**Cricetulus griseus I79_008693 Histone H1.3**

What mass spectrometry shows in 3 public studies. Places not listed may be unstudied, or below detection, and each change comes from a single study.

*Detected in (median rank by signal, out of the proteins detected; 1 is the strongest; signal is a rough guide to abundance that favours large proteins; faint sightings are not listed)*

- CHO-K1 cells  no. 130 of 5000 (2 studies, 110 to 150)
- CHO-K1GS cells  no. 220 of 4700 (1 study)
- V79 cells  no. 560 of 2200 (1 study)